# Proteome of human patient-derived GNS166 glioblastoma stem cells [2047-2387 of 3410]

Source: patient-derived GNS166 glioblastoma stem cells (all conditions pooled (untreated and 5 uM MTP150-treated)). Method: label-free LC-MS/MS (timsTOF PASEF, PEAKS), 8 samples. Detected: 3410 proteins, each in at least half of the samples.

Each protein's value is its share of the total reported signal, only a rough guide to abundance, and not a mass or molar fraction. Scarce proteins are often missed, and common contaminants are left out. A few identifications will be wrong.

2047. SNX18 – Sorting nexin-18  32 ppm
2048. TMEM201 – Transmembrane protein 201  32 ppm
2049. SLC38A10 – Solute carrier family 38 member 10  31 ppm
2050. PTK7 – Inactive tyrosine-protein kinase 7  31 ppm
2051. KIFBP – KIF-binding protein  31 ppm
2052. EXOC6 – Exocyst complex component 6  31 ppm
2053. HGS – Hepatocyte growth factor-regulated tyrosine kinase substrate  31 ppm
2054. TBCE – Tubulin-specific chaperone E  31 ppm
2055. FKBP8 – Peptidyl-prolyl cis-trans isomerase FKBP8  31 ppm
2056. LRRFIP2 – Leucine-rich repeat flightless-interacting protein 2  31 ppm
2057. COPG2 – Coatomer subunit gamma-2  31 ppm
2058. SH3PXD2B – SH3 and PX domain-containing protein 2B  31 ppm
2059. CLIP1 – CAP-Gly domain-containing linker protein 1  31 ppm
2060. TFB1M – Dimethyladenosine transferase 1, mitochondrial  31 ppm
2061. UBTF – Nucleolar transcription factor 1  31 ppm
2062. FAM114A2 – Protein FAM114A2  31 ppm
2063. TMEM109 – Voltage-gated monoatomic cation channel TMEM109  31 ppm
2064. TMT1A – Thiol S-methyltransferase TMT1A  31 ppm
2065. KIDINS220 – Kinase D-interacting substrate of 220 kDa  31 ppm
2066. DNAJC9 – DnaJ homolog subfamily C member 9  30 ppm
2067. ANAPC7 – Anaphase-promoting complex subunit 7  30 ppm
2068. ACOT8 – Acyl-coenzyme A thioesterase 8  30 ppm
2069. FASTKD2 – FAST kinase domain-containing protein 2, mitochondrial  30 ppm
2070. YIF1B – Protein YIF1B  30 ppm
2071. AK4 – Adenylate kinase 4, mitochondrial  30 ppm
2072. MAP1LC3B – Microtubule-associated protein 1 light chain 3 beta  30 ppm
2073. TELO2 – Telomere length regulation protein TEL2 homolog  30 ppm
2074. GFUS – GDP-L-fucose synthase  30 ppm
2075. SOD3 – Extracellular superoxide dismutase [Cu-Zn]  30 ppm
2076. SPART – Spartin  30 ppm
2077. RAB6D – Ras-related protein Rab-6D  30 ppm
2078. TOR1AIP2 – Torsin-1A-interacting protein 2  30 ppm
2079. EPB41L5 – Band 4.1-like protein 5  30 ppm
2080. PFAS – Phosphoribosylformylglycinamidine synthase  30 ppm
2081. PRKCA – Protein kinase C alpha type  30 ppm
2082. GOLGB1 – Golgin subfamily B member 1  30 ppm
2083. IST1 – IST1 homolog  30 ppm
2084. NCOA5 – Nuclear receptor coactivator 5  30 ppm
2085. EGFR – Epidermal growth factor receptor  30 ppm
2086. FAM91A1 – Protein FAM91A1  30 ppm
2087. PWP2 – Periodic tryptophan protein 2 homolog  30 ppm
2088. RRAS2 – Ras-related protein R-Ras2  30 ppm
2089. DHX38 – Pre-mRNA-splicing factor ATP-dependent RNA helicase PRP16  30 ppm
2090. ZC3H14 – Zinc finger CCCH domain-containing protein 14  30 ppm
2091. SCAMP1 – Secretory carrier-associated membrane protein 1  30 ppm
2092. DYNLL2 – Dynein light chain 2, cytoplasmic  30 ppm
2093. DNPEP – Aspartyl aminopeptidase  30 ppm
2094. NDUFB5 – NADH dehydrogenase [ubiquinone] 1 beta subcomplex subunit 5, mitochondrial  29 ppm
2095. SNRPB2 – U2 small nuclear ribonucleoprotein B''  29 ppm
2096. P4HA1 – Prolyl 4-hydroxylase subunit alpha-1  29 ppm
2097. ETFDH – Electron transfer flavoprotein-ubiquinone oxidoreductase, mitochondrial  29 ppm
2098. SNX3 – Sorting nexin-3  29 ppm
2099. DCBLD2 – Discoidin, CUB and LCCL domain-containing protein 2  29 ppm
2100. HEBP1 – Heme-binding protein 1  29 ppm
2101. AGL – Glycogen debranching enzyme  29 ppm
2102. AFG3L2 – Mitochondrial inner membrane m-AAA protease component AFG3L2  29 ppm
2103. SLC1A4 – Neutral amino acid transporter A  29 ppm
2104. PCYT2 – Ethanolamine-phosphate cytidylyltransferase  29 ppm
2105. TMEM30A – Cell cycle control protein 50A  29 ppm
2106. PELP1 – Proline-, glutamic acid- and leucine-rich protein 1  29 ppm
2107. SAP18 – Histone deacetylase complex subunit SAP18  29 ppm
2108. ISOC1 – Isochorismatase domain-containing protein 1  29 ppm
2109. SMCHD1 – Structural maintenance of chromosomes flexible hinge domain-containing protein 1  29 ppm
2110. CA2 – Carbonic anhydrase 2  29 ppm
2111. GSTO1 – Glutathione S-transferase omega-1  29 ppm
2112. RPL36A – Large ribosomal subunit protein eL42  29 ppm
2113. PTDSS1 – Phosphatidylserine synthase 1  29 ppm
2114. UTP15 – U3 small nucleolar RNA-associated protein 15 homolog  29 ppm
2115. RAVER1 – Ribonucleoprotein PTB-binding 1  29 ppm
2116. MRPL39 – Large ribosomal subunit protein mL39  29 ppm
2117. DYNLRB1 – Dynein light chain roadblock-type 1  28 ppm
2118. NPTN – Neuroplastin  28 ppm
2119. GPKOW – G-patch domain and KOW motifs-containing protein  28 ppm
2120. LYAR – Cell growth-regulating nucleolar protein  28 ppm
2121. MSI1 – RNA-binding protein Musashi homolog 1  28 ppm
2122. EXOSC9 – Exosome complex component RRP45  28 ppm
2123. RPS27L – Ribosomal protein eS27-like  28 ppm
2124. NELFB – Negative elongation factor B  28 ppm
2125. PMVK – Phosphomevalonate kinase  28 ppm
2126. PRPSAP2 – Phosphoribosyl pyrophosphate synthase-associated protein 2  28 ppm
2127. SARM1 – NAD(+) hydrolase SARM1  28 ppm
2128. SIL1 – Nucleotide exchange factor SIL1  28 ppm
2129. KDELR1 – ER lumen protein-retaining receptor 1  28 ppm
2130. QRICH1 – Transcriptional regulator QRICH1  28 ppm
2131. KHDRBS3 – KH domain-containing, RNA-binding, signal transduction-associated protein 3  28 ppm
2132. GEMIN4 – Gem-associated protein 4  28 ppm
2133. AKAP12 – A-kinase anchor protein 12  28 ppm
2134. SEPTIN10 – Septin-10  28 ppm
2135. AAGAB – Alpha- and gamma-adaptin-binding protein p34  28 ppm
2136. GPR180 – Integral membrane protein GPR180  28 ppm
2137. SRSF4 – Serine/arginine-rich splicing factor 4  28 ppm
2138. SPTLC1 – Serine palmitoyltransferase 1  28 ppm
2139. ASL – Argininosuccinate lyase  28 ppm
2140. NIBAN1 – Protein Niban 1  27 ppm
2141. TACC1 – Transforming acidic coiled-coil-containing protein 1  27 ppm
2142. PRKAG1 – 5'-AMP-activated protein kinase subunit gamma-1  27 ppm
2143. INF2 – Inverted formin-2  27 ppm
2144. SLC25A22 – Mitochondrial glutamate carrier 1  27 ppm
2145. SNRPGP15 – Putative small nuclear ribonucleoprotein G-like protein 15  27 ppm
2146. PES1 – Pescadillo homolog  27 ppm
2147. ABI1 – Abl interactor 1  27 ppm
2148. CLTB – Clathrin light chain B  27 ppm
2149. NELFE – Negative elongation factor E  27 ppm
2150. LYPLA2 – Acyl-protein thioesterase 2  27 ppm
2151. FADS1 – Acyl-CoA (8-3)-desaturase  27 ppm
2152. RASSF2 – Ras association domain-containing protein 2  27 ppm
2153. OTUD6B – Deubiquitinase OTUD6B  27 ppm
2154. MRPL44 – Large ribosomal subunit protein mL44  27 ppm
2155. UBE2G2 – Ubiquitin-conjugating enzyme E2 G2  27 ppm
2156. AXL – Tyrosine-protein kinase receptor UFO  27 ppm
2157. SIN3A – Paired amphipathic helix protein Sin3a  27 ppm
2158. PEX19 – Peroxisomal biogenesis factor 19  27 ppm
2159. XAB2 – Pre-mRNA-splicing factor SYF1  27 ppm
2160. PAXX – Protein PAXX  27 ppm
2161. TEAD1 – Transcriptional enhancer factor TEF-1  27 ppm
2162. OAS3 – 2'-5'-oligoadenylate synthase 3  27 ppm
2163. TMED4 – Transmembrane emp24 domain-containing protein 4  27 ppm
2164. MYO5A – Unconventional myosin-Va  27 ppm
2165. TMEM205 – Transmembrane protein 205  27 ppm
2166. IGBP1 – Immunoglobulin-binding protein 1  27 ppm
2167. RFC2 – Replication factor C subunit 2  27 ppm
2168. ARMT1 – Damage-control phosphatase ARMT1  27 ppm
2169. UQCC1 – Ubiquinol-cytochrome c reductase complex assembly factor 1  27 ppm
2170. RRP1B – Ribosomal RNA processing protein 1 homolog B  26 ppm
2171. PGP – Glycerol-3-phosphate phosphatase  26 ppm
2172. MTR – Methionine synthase  26 ppm
2173. POLRMT – DNA-directed RNA polymerase, mitochondrial  26 ppm
2174. ACTR10 – Actin-related protein 10  26 ppm
2175. IMPA1 – Inositol monophosphatase 1  26 ppm
2176. PIGK – GPI-anchor transamidase  26 ppm
2177. ACAP2 – Arf-GAP with coiled-coil, ANK repeat and PH domain-containing protein 2  26 ppm
2178. SPANXB1 – Sperm protein associated with the nucleus on the X chromosome B1  26 ppm
2179. MAPKAPK2 – MAP kinase-activated protein kinase 2  26 ppm
2180. ATPAF1 – ATP synthase mitochondrial F1 complex assembly factor 1  26 ppm
2181. MRPL37 – Large ribosomal subunit protein mL37  26 ppm
2182. BCAM – Basal cell adhesion molecule  26 ppm
2183. HDHD5 – Haloacid dehalogenase-like hydrolase domain-containing 5  26 ppm
2184. PWP1 – Periodic tryptophan protein 1 homolog  26 ppm
2185. LRPAP1 – Alpha-2-macroglobulin receptor-associated protein  26 ppm
2186. SART1 – U4/U6.U5 tri-snRNP-associated protein 1  26 ppm
2187. SUMO2 – Small ubiquitin-related modifier 2  26 ppm
2188. MOSPD2 – Motile sperm domain-containing protein 2  26 ppm
2189. RMDN3 – Regulator of microtubule dynamics protein 3  26 ppm
2190. RPAP3 – RNA polymerase II-associated protein 3  26 ppm
2191. DYNLT3 – Dynein light chain Tctex-type 3  26 ppm
2192. PCM1 – Pericentriolar material 1 protein  26 ppm
2193. NT5C3A – Cytosolic 5'-nucleotidase 3A  26 ppm
2194. EMG1 – Ribosomal RNA small subunit methyltransferase NEP1  26 ppm
2195. CSTF2 – Cleavage stimulation factor subunit 2  26 ppm
2196. MAP2K2 – Dual specificity mitogen-activated protein kinase kinase 2  26 ppm
2197. NSD2 – Histone-lysine N-methyltransferase NSD2  26 ppm
2198. STAG2 – Cohesin subunit SA-2  25 ppm
2199. KIF2A – Kinesin-like protein KIF2A  25 ppm
2200. MRPL17 – Large ribosomal subunit protein bL17m  25 ppm
2201. EXOSC10 – Exosome complex component 10  25 ppm
2202. RHOT2 – Mitochondrial Rho GTPase 2  25 ppm
2203. TUBA4A – Tubulin alpha-4A chain  25 ppm
2204. TRAPPC3 – Trafficking protein particle complex subunit 3  25 ppm
2205. RAB34 – Ras-related protein Rab-34  25 ppm
2206. SEC23IP – SEC23-interacting protein  25 ppm
2207. TRMT1L – tRNA (guanine(27)-N(2))-dimethyltransferase  25 ppm
2208. CPD – Carboxypeptidase D  25 ppm
2209. ECH1 – Delta(3,5)-Delta(2,4)-dienoyl-CoA isomerase, mitochondrial  25 ppm
2210. HTT – Huntingtin  25 ppm
2211. ACTBL2 – Beta-actin-like protein 2  25 ppm
2212. MAP2K1 – Dual specificity mitogen-activated protein kinase kinase 1  25 ppm
2213. UBFD1 – Ubiquitin domain-containing protein UBFD1  25 ppm
2214. DCK – Deoxycytidine kinase  25 ppm
2215. EPS15L1 – Epidermal growth factor receptor substrate 15-like 1  25 ppm
2216. BPNT2 – Golgi-resident adenosine 3',5'-bisphosphate 3'-phosphatase  25 ppm
2217. GAR1 – H/ACA ribonucleoprotein complex subunit 1  25 ppm
2218. SNX9 – Sorting nexin-9  25 ppm
2219. GCA – Grancalcin  25 ppm
2220. MTOR – Serine/threonine-protein kinase mTOR  25 ppm
2221. ATP5F1EP2 – ATP synthase subunit epsilon-like protein, mitochondrial  25 ppm
2222. FUCA2 – Plasma alpha-L-fucosidase  25 ppm
2223. MPP1 – 55 kDa erythrocyte membrane protein  25 ppm
2224. CASP3 – Caspase-3  25 ppm
2225. PXDN – Peroxidasin homolog  25 ppm
2226. CTR9 – RNA polymerase-associated protein CTR9 homolog  25 ppm
2227. AHCTF1 – Protein ELYS  25 ppm
2228. THOC2 – THO complex subunit 2  24 ppm
2229. TOM1L2 – TOM1-like protein 2  24 ppm
2230. PTPN12 – Tyrosine-protein phosphatase non-receptor type 12  24 ppm
2231. SMARCAD1 – SWI/SNF-related matrix-associated actin-dependent regulator of chromatin subfamily A containing DEAD/H box 1  24 ppm
2232. RAB3GAP2 – Rab3 GTPase-activating protein non-catalytic subunit  24 ppm
2233. SYMPK – Symplekin  24 ppm
2234. PRAF2 – PRA1 family protein 2  24 ppm
2235. GTF3C4 – General transcription factor 3C polypeptide 4  24 ppm
2236. SCPEP1 – Retinoid-inducible serine carboxypeptidase  24 ppm
2237. TNPO2 – Transportin-2  24 ppm
2238. SHMT1 – Serine hydroxymethyltransferase, cytosolic  24 ppm
2239. NDUFB8 – NADH dehydrogenase [ubiquinone] 1 beta subcomplex subunit 8, mitochondrial  24 ppm
2240. PARP14 – Protein mono-ADP-ribosyltransferase PARP14  24 ppm
2241. STRN – Striatin  24 ppm
2242. AARSD1 – Alanyl-tRNA editing protein Aarsd1  24 ppm
2243. MGAT1 – Alpha-1,3-mannosyl-glycoprotein 2-beta-N-acetylglucosaminyltransferase  24 ppm
2244. TSR2 – Pre-rRNA-processing protein TSR2 homolog  24 ppm
2245. PPFIBP1 – Liprin-beta-1  24 ppm
2246. GOLGA4 – Golgin subfamily A member 4  24 ppm
2247. CRKL – Crk-like protein  24 ppm
2248. PDXDC1 – Pyridoxal-dependent decarboxylase domain-containing protein 1  24 ppm
2249. DNM1 – Dynamin-1  24 ppm
2250. PPIL4 – Peptidyl-prolyl cis-trans isomerase-like 4  24 ppm
2251. MPST – 3-mercaptopyruvate sulfurtransferase  24 ppm
2252. CENPV – Centromere protein V  24 ppm
2253. BABAM2 – BRISC and BRCA1-A complex member 2  24 ppm
2254. SLC25A20 – Mitochondrial carnitine/acylcarnitine carrier protein  24 ppm
2255. NEK9 – Serine/threonine-protein kinase Nek9  24 ppm
2256. AHNAK2 – Protein AHNAK2  24 ppm
2257. PIR – Pirin  24 ppm
2258. STX5 – Syntaxin-5  24 ppm
2259. PRRC2C – Protein PRRC2C  24 ppm
2260. MRPS26 – Small ribosomal subunit protein mS26  23 ppm
2261. PKN2 – Serine/threonine-protein kinase N2  23 ppm
2262. PROCR – Endothelial protein C receptor  23 ppm
2263. AMPD2 – AMP deaminase 2  23 ppm
2264. INTS13 – Integrator complex subunit 13  23 ppm
2265. RPS6KA1 – Ribosomal protein S6 kinase alpha-1  23 ppm
2266. PPP1R10 – Serine/threonine-protein phosphatase 1 regulatory subunit 10  23 ppm
2267. BCL2L13 – Bcl-2-like protein 13  23 ppm
2268. QDPR – Dihydropteridine reductase  23 ppm
2269. UBE2O – (E3-independent) E2 ubiquitin-conjugating enzyme  23 ppm
2270. THUMPD1 – THUMP domain-containing protein 1  23 ppm
2271. PPP2R5C – Serine/threonine-protein phosphatase 2A 56 kDa regulatory subunit gamma isoform  23 ppm
2272. TGM2 – Protein-glutamine gamma-glutamyltransferase 2  23 ppm
2273. ARFGEF2 – Brefeldin A-inhibited guanine nucleotide-exchange protein 2  23 ppm
2274. ACAA2 – 3-ketoacyl-CoA thiolase, mitochondrial  23 ppm
2275. NUP35 – Nucleoporin NUP35  23 ppm
2276. ITCH – E3 ubiquitin-protein ligase Itchy homolog  23 ppm
2277. NCKIPSD – NCK-interacting protein with SH3 domain  23 ppm
2278. MAD2L1 – Mitotic spindle assembly checkpoint protein MAD2A  23 ppm
2279. SF3B5 – Splicing factor 3B subunit 5  23 ppm
2280. NUFIP2 – FMR1-interacting protein NUFIP2  23 ppm
2281. GRIPAP1 – GRIP1-associated protein 1  23 ppm
2282. PGAM5 – Serine/threonine-protein phosphatase PGAM5, mitochondrial  23 ppm
2283. TNPO3 – Transportin-3  23 ppm
2284. TXLNG – Gamma-taxilin  23 ppm
2285. PPP2R1B – Serine/threonine-protein phosphatase 2A 65 kDa regulatory subunit A beta isoform  23 ppm
2286. POLR2E – DNA-directed RNA polymerases I, II, and III subunit RPABC1  23 ppm
2287. TP53 – Cellular tumor antigen p53  23 ppm
2288. CA8 – Carbonic anhydrase-related protein  23 ppm
2289. PDCD11 – Protein RRP5 homolog  23 ppm
2290. SLC39A14 – Metal cation symporter ZIP14  23 ppm
2291. F3 – Tissue factor  23 ppm
2292. SEL1L – Protein sel-1 homolog 1  23 ppm
2293. SMAP1 – Stromal membrane-associated protein 1  23 ppm
2294. NT5DC1 – 5'-nucleotidase domain-containing protein 1  22 ppm
2295. RRP9 – U3 small nucleolar RNA-interacting protein 2  22 ppm
2296. USP47 – Ubiquitin carboxyl-terminal hydrolase 47  22 ppm
2297. CUL3 – Cullin-3  22 ppm
2298. DHFR – Dihydrofolate reductase  22 ppm
2299. MTCL2 – Microtubule cross-linking factor 2  22 ppm
2300. MRPL1 – Large ribosomal subunit protein uL1m  22 ppm
2301. DNAJA3 – DnaJ homolog subfamily A member 3, mitochondrial  22 ppm
2302. ATP5PF – ATP synthase peripheral stalk subunit F6, mitochondrial  22 ppm
2303. CDC20 – Cell division cycle protein 20 homolog  22 ppm
2304. GLDC – Glycine dehydrogenase (decarboxylating), mitochondrial  22 ppm
2305. ATP2C1 – Calcium-transporting ATPase type 2C member 1  22 ppm
2306. VMP1 – Vacuole membrane protein 1  22 ppm
2307. CCDC50 – Coiled-coil domain-containing protein 50  22 ppm
2308. CLASP2 – CLIP-associating protein 2  22 ppm
2309. CSTB – Cystatin-B  22 ppm
2310. BRK1 – Protein BRICK1  22 ppm
2311. NGFR – Tumor necrosis factor receptor superfamily member 16  22 ppm
2312. NUP37 – Nucleoporin Nup37  22 ppm
2313. UFL1 – E3 UFM1-protein ligase 1  22 ppm
2314. TOR1A – Torsin-1A  22 ppm
2315. EPS15 – Epidermal growth factor receptor substrate 15  22 ppm
2316. TBC1D5 – TBC1 domain family member 5  22 ppm
2317. UHRF1 – E3 ubiquitin-protein ligase UHRF1  22 ppm
2318. GNPNAT1 – Glucosamine 6-phosphate N-acetyltransferase  22 ppm
2319. TMEM245 – Transmembrane protein 245  22 ppm
2320. PCBP3 – Poly(rC)-binding protein 3  22 ppm
2321. SNX5 – Sorting nexin-5  22 ppm
2322. PRIM1 – DNA primase small subunit  22 ppm
2323. MRPS35 – Small ribosomal subunit protein mS35  21 ppm
2324. ERCC6L – DNA excision repair protein ERCC-6-like  21 ppm
2325. MEST – Mesoderm-specific transcript homolog protein  21 ppm
2326. PPP1R7 – Protein phosphatase 1 regulatory subunit 7  21 ppm
2327. POLR2G – DNA-directed RNA polymerase II subunit RPB7  21 ppm
2328. RP2 – Protein XRP2  21 ppm
2329. ALDH4A1 – Delta-1-pyrroline-5-carboxylate dehydrogenase, mitochondrial  21 ppm
2330. YTHDC2 – 3'-5' RNA helicase YTHDC2  21 ppm
2331. BICD2 – Protein bicaudal D homolog 2  21 ppm
2332. MIA3 – Transport and Golgi organization protein 1 homolog  21 ppm
2333. S100A9 – Protein S100-A9  21 ppm
2334. PBXIP1 – Pre-B-cell leukemia transcription factor-interacting protein 1  21 ppm
2335. POLD2 – DNA polymerase delta subunit 2  21 ppm
2336. PRKAA1 – 5'-AMP-activated protein kinase catalytic subunit alpha-1  21 ppm
2337. CASP7 – Caspase-7  21 ppm
2338. DAGLB – Diacylglycerol lipase-beta  21 ppm
2339. TIA1 – Cytotoxic granule associated RNA binding protein TIA1  21 ppm
2340. FKBP1A – Peptidyl-prolyl cis-trans isomerase FKBP1A  21 ppm
2341. HEBP2 – Heme-binding protein 2  21 ppm
2342. ARMCX2 – Armadillo repeat-containing X-linked protein 2  21 ppm
2343. TOR1B – Torsin-1B  21 ppm
2344. MRPL19 – Large ribosomal subunit protein bL19m  21 ppm
2345. RBM22 – Pre-mRNA-splicing factor RBM22  21 ppm
2346. CIP2A – Protein CIP2A  21 ppm
2347. TRRAP – Transformation/transcription domain-associated protein  21 ppm
2348. PRRC2A – Protein PRRC2A  21 ppm
2349. POGLUT3 – Protein O-glucosyltransferase 3  21 ppm
2350. KNTC1 – Kinetochore-associated protein 1  21 ppm
2351. NOSIP – Nitric oxide synthase-interacting protein  21 ppm
2352. NELFA – Negative elongation factor A  21 ppm
2353. CHAF1B – Chromatin assembly factor 1 subunit B  21 ppm
2354. METTL15 – 12S rRNA N(4)-cytidine methyltransferase METTL15  21 ppm
2355. SKIC2 – Superkiller complex protein 2  21 ppm
2356. CRYZL1 – Quinone oxidoreductase-like protein 1  21 ppm
2357. RANBP6 – Ran-binding protein 6  21 ppm
2358. PITHD1 – PITH domain-containing protein 1  20 ppm
2359. GAA – Lysosomal alpha-glucosidase  20 ppm
2360. RPS21 – Small ribosomal subunit protein eS21  20 ppm
2361. PNO1 – RNA-binding protein PNO1  20 ppm
2362. RXRB – Retinoic acid receptor RXR-beta  20 ppm
2363. TEX10 – Testis-expressed protein 10  20 ppm
2364. SCAF4 – SR-related and CTD-associated factor 4  20 ppm
2365. RRP7A – Ribosomal RNA-processing protein 7 homolog A  20 ppm
2366. NOL10 – Nucleolar protein 10  20 ppm
2367. ASCC3 – Activating signal cointegrator 1 complex subunit 3  20 ppm
2368. TIMM13 – Mitochondrial import inner membrane translocase subunit Tim13  20 ppm
2369. CKMT1A – Creatine kinase U-type, mitochondrial  20 ppm
2370. WDR11 – WD repeat-containing protein 11  20 ppm
2371. CEP170 – Centrosomal protein of 170 kDa  20 ppm
2372. ARFGAP3 – ADP-ribosylation factor GTPase-activating protein 3  20 ppm
2373. MFN2 – Mitofusin-2  20 ppm
2374. NRBP1 – Nuclear receptor-binding protein  20 ppm
2375. MARCHF5 – E3 ubiquitin-protein ligase MARCHF5  20 ppm
2376. MAP1S – Microtubule-associated protein 1S  20 ppm
2377. STOM – Stomatin  20 ppm
2378. IKBIP – Inhibitor of nuclear factor kappa-B kinase-interacting protein  20 ppm
2379. PRKCI – Protein kinase C iota type  20 ppm
2380. TOMM5 – Mitochondrial import receptor subunit TOM5 homolog  20 ppm
2381. UBE4A – Ubiquitin conjugation factor E4 A  20 ppm
2382. CARM1 – Histone-arginine methyltransferase CARM1  20 ppm
2383. ATRX – Transcriptional regulator ATRX  20 ppm
2384. GCAT – 2-amino-3-ketobutyrate coenzyme A ligase, mitochondrial  20 ppm
2385. CPSF2 – Cleavage and polyadenylation specificity factor subunit 2  20 ppm
2386. ARHGEF1 – Rho guanine nucleotide exchange factor 1  20 ppm
2387. EXOC2 – Exocyst complex component 2  20 ppm